## Escherichia coli pqiC Intermembrane transport lipoprotein PqiC

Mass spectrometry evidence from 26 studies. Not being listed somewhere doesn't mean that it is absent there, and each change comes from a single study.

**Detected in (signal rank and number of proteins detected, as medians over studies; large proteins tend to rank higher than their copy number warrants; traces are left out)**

• cultured cells | rank 1000 of 1900 (18 studies, middle half 900 to 1200)
• cultured cells (Escherichia coli with Escherichia phage hildybeyeler) | rank 1300 of 2400 (1 study)
• biofilm | rank 1400 of 2100 (2 studies, 1200 to 1700)
• cultured cells (Escherichia coli with Escherichia virus T7) | rank 1700 of 2700 (1 study)

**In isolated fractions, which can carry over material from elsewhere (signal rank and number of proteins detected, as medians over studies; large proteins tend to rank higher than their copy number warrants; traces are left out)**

• cultured cells, membrane vesicles, gradient fraction 10 | rank 330 of 1100 (1 study)
• cultured cells, membrane vesicles | rank 420 of 1500 (1 study)
• cultured cells, insoluble fraction | rank 540 of 1900 (1 study)
• cultured cells, membrane vesicles, gradient fraction 8 | rank 560 of 2000 (1 study)

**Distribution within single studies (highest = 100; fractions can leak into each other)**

• fractions of cultured cells: membrane vesicles 100, membrane vesicles, gradient fraction 8 94, membrane vesicles, gradient fraction 10 91, membrane vesicles, gradient fraction 7 75, down to membrane vesicles, gradient fraction 2 14

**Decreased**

• Escherichia coli K-12 MG1655 cells grown in Gutnick minimal medium and nitrogen-starved for 24 h | hfq deletion vs wild type | 1.6-fold (n=3)

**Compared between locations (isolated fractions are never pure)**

• Escherichia coli K-12 MG1655 cells grown in LB to early stationary phase | Tris/Triton X-100-soluble fraction vs Tris-soluble fraction | quantified only in Triton-soluble (n=3)